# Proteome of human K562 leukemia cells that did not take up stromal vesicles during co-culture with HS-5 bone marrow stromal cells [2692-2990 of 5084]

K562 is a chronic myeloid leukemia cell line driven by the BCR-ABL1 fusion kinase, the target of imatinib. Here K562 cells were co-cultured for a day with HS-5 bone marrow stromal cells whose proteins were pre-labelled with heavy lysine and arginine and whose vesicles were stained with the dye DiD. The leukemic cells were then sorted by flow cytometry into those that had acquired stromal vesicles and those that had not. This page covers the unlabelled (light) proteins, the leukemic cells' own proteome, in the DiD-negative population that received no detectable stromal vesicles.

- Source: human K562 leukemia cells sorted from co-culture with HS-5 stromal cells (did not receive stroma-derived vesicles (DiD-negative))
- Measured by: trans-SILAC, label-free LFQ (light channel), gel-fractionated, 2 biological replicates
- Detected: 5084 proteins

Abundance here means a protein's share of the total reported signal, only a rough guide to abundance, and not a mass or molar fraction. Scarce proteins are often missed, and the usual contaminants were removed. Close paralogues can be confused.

- ADD3  21 ppm
- UBP1  21 ppm
- PIGU  21 ppm
- LMBRD1  21 ppm, detected in 1 of 2
- MAK16  21 ppm
- NEPRO  21 ppm
- BRD4  21 ppm
- RHOA  21 ppm
- CDK4  21 ppm
- OXSM  21 ppm
- ANAPC2  21 ppm
- RPAP3  21 ppm
- SESN2  21 ppm, detected in 1 of 2
- NGDN  21 ppm
- DDX55  21 ppm
- PURA  20 ppm
- NR2F6  20 ppm, detected in 1 of 2
- NPM3  20 ppm
- USP36  20 ppm
- L2HGDH  20 ppm
- RBM10  20 ppm
- TSPO  20 ppm, detected in 1 of 2
- COPS8  20 ppm
- VMP1  20 ppm
- FUCA2  20 ppm
- QKI  20 ppm
- DAZAP1  20 ppm
- IST1  20 ppm
- LZIC  20 ppm
- STAU1  20 ppm
- CNOT11  20 ppm
- ITPR1  20 ppm
- TRABD  20 ppm
- TIMM21  20 ppm
- CRLF3  20 ppm
- LARP7  20 ppm
- AAGAB  20 ppm
- EIF4E2  20 ppm
- NR2F2/NR2F1  20 ppm
- NCAPD3  20 ppm
- VPS26B  20 ppm
- LSR  20 ppm
- CREG1  20 ppm
- ATAD2  20 ppm
- CPNE1  20 ppm
- NDUFB6  20 ppm
- RPF1  20 ppm
- SENP3  20 ppm
- CORO2A  20 ppm
- ATG4B  20 ppm
- TMBIM1  20 ppm
- YRDC  20 ppm
- GOLGA7  20 ppm
- PPP6R1  20 ppm
- PRSS21  20 ppm
- NUF2  20 ppm
- HIKESHI  20 ppm
- WDR44  20 ppm
- AAR2  20 ppm
- ATG3  20 ppm
- STRN  20 ppm
- NCOA5  20 ppm
- GULP1  20 ppm
- AKR1C2  20 ppm
- MEPCE  20 ppm
- YTHDF3  20 ppm
- SERBP1  20 ppm
- CKS2  20 ppm
- DUS3L  20 ppm
- ATAD1  20 ppm
- PKP3  20 ppm
- MAPK3  19 ppm
- MRPL10  19 ppm
- ZNF512  19 ppm
- MYO9B  19 ppm
- KLC1  19 ppm
- SIN3A  19 ppm
- PPP4R3B  19 ppm
- PTPN2  19 ppm
- NT5C2  19 ppm
- SIGMAR1  19 ppm
- TIMM9  19 ppm
- DCTD  19 ppm
- NAXE  19 ppm
- ZBED1  19 ppm
- PDCL3  19 ppm
- POLR2J/POLR2J3/POLR2J2  19 ppm
- MED16  19 ppm
- TMEM97  19 ppm
- DROSHA  19 ppm
- SKP2  19 ppm
- TAPT1  19 ppm
- SPG7  19 ppm
- CRK  19 ppm
- NAF1  19 ppm
- ZNF598  19 ppm
- MKI67  19 ppm
- RABL6  19 ppm
- INTS13  19 ppm
- WDR62  19 ppm
- RGS10  19 ppm
- HIP1R  19 ppm
- ALOX5  19 ppm
- MORC3  19 ppm
- YIPF6  19 ppm
- SLC9A6  19 ppm
- CTDSPL2  19 ppm
- USE1  19 ppm
- STAM  19 ppm
- CHML  19 ppm
- STAT6  19 ppm
- TMEM50A  19 ppm, detected in 1 of 2
- SRSF10  19 ppm
- LYRM7  18 ppm
- ERI1  18 ppm
- SERINC1  18 ppm
- SLC52A2  18 ppm, detected in 1 of 2
- TMEM9  18 ppm
- PDLIM5  18 ppm
- MICOS13  18 ppm
- DPYSL2  18 ppm
- GYPC  18 ppm
- KIF4A  18 ppm
- SCAF8  18 ppm
- FAM91A1  18 ppm
- GATAD2A  18 ppm
- CHEK1  18 ppm
- PRPF39  18 ppm
- CMSS1  18 ppm
- PATL1  18 ppm
- KIAA0319L  18 ppm
- POLR2L  18 ppm
- RCC1L  18 ppm
- COG6  18 ppm
- GAR1  18 ppm
- REXO4  18 ppm
- TDP2  18 ppm
- FADS3  18 ppm
- OGFR  18 ppm
- ZYG11B  18 ppm
- STK24  18 ppm
- PRKCQ  18 ppm
- TMSB4X  18 ppm
- SLC33A1  18 ppm
- STX4  18 ppm
- SUMO1  18 ppm
- FNTB  18 ppm
- PKMYT1  18 ppm
- SH3BP1  18 ppm
- MGME1  18 ppm
- QRICH1  18 ppm
- GORASP1  18 ppm
- RRAGC/RRAGD  18 ppm
- DDRGK1  18 ppm
- RFC1  18 ppm
- NEK7  18 ppm
- PSPH  18 ppm
- NDUFV2  18 ppm
- CCNA2  18 ppm
- RRP7A  18 ppm
- TMBIM6  18 ppm
- NDC80  18 ppm
- RNPS1  18 ppm, detected in 1 of 2
- MTDH  18 ppm
- NUBP2  18 ppm
- RIOK1  18 ppm
- HMGN2  17 ppm, detected in 1 of 2
- GGT1/GGT3P/GGT2P  17 ppm
- LARP4  17 ppm
- TPD52L2  17 ppm
- NIPSNAP2  17 ppm
- EARS2  17 ppm
- HIC2  17 ppm
- RAB32  17 ppm
- ACAA1  17 ppm
- ADISSP  17 ppm
- C1D  17 ppm
- CBR1  17 ppm
- VPS13C  17 ppm
- EDEM3  17 ppm
- MRPL28  17 ppm
- RNF40  17 ppm
- IPO13  17 ppm
- NDUFA3  17 ppm
- DPY30  17 ppm
- GPKOW  17 ppm
- TMT1A  17 ppm
- RNGTT  17 ppm
- CLIC2  17 ppm
- HDAC3  17 ppm
- FARS2  17 ppm
- GTF3C2  17 ppm
- ABCD1  17 ppm
- CDC42BPB  17 ppm
- ZC3H7B  17 ppm
- GNA11  17 ppm
- TGFB1  17 ppm
- THOC7  17 ppm
- MAN2A2  17 ppm
- TBCB  17 ppm
- DCAKD  17 ppm
- TIMMDC1  17 ppm
- PCYOX1L  17 ppm
- NOLC1  17 ppm
- COLGALT2  17 ppm
- CANT1  17 ppm
- TLK1  17 ppm
- SYNJ1  17 ppm
- SUN1  17 ppm
- NUDT1  17 ppm
- DYNLL1  17 ppm, detected in 1 of 2
- WTAP  17 ppm
- PIK3CB  17 ppm
- ISG15  17 ppm
- MCCC1  17 ppm
- ZMYM4  17 ppm
- KNL1  17 ppm
- HAUS5  17 ppm
- ZNF207  17 ppm
- YLPM1  17 ppm
- TIMM8B  17 ppm, detected in 1 of 2
- QNG1  17 ppm
- PITPNA  17 ppm
- KDM5C  17 ppm
- HIRA  17 ppm
- COA7  17 ppm
- NDUFB3  17 ppm
- UBE2A  16 ppm
- GALK1  16 ppm
- ARIH2  16 ppm
- PML  16 ppm
- GINS2  16 ppm
- SIL1  16 ppm
- MIEN1  16 ppm
- LEPR  16 ppm
- DYNLRB1/DYNLRB2  16 ppm
- DNMT3B  16 ppm
- WBP2  16 ppm
- PEX5  16 ppm
- INTS14  16 ppm
- FBXO22  16 ppm
- DHX57  16 ppm
- DNAJC21  16 ppm
- COPS7A  16 ppm
- ARG1  16 ppm, detected in 1 of 2
- GLUD2  16 ppm
- FUCA1  16 ppm
- UBIAD1  16 ppm
- DDI2  16 ppm
- DNAAF10  16 ppm
- MPI  16 ppm
- EPS15L1  16 ppm
- TXLNG  16 ppm
- NDUFS7  16 ppm
- GOLGA2  16 ppm
- MORC4/NEMP1  16 ppm, detected in 1 of 2
- SLC25A32  16 ppm
- DBT  16 ppm
- HTT  16 ppm
- RETREG3  16 ppm
- ATG7  16 ppm
- RAB5A  16 ppm
- GPR107  16 ppm
- PUM2  16 ppm
- CDC40  16 ppm
- MCUR1  16 ppm
- YTHDC2  16 ppm
- GABPA  16 ppm
- TP53BP1  16 ppm
- SMC5  16 ppm
- DYNLL2  16 ppm
- MRPL16  16 ppm
- DNAJC16  16 ppm
- TMEM179B  16 ppm
- MAN1A1  16 ppm
- HDGF  16 ppm
- GMDS  16 ppm
- AK1  16 ppm
- HMMR  16 ppm
- MGAT1  16 ppm
- EEF2K  16 ppm
- ZNF451  16 ppm
- BUD31  16 ppm
- RB1  16 ppm
- UFM1  16 ppm
- BUD23  16 ppm
- VPS50  16 ppm
- SLC25A22  15 ppm
- DHX33  15 ppm
- SAMSN1  15 ppm
- ZFC3H1  15 ppm
- GTF2H4  15 ppm
- TMEM11  15 ppm
- STX5  15 ppm
- TRA2A  15 ppm
- CTCF/CTCFL  15 ppm
- TGFBR1  15 ppm
- MBLAC2  15 ppm
- FN3KRP  15 ppm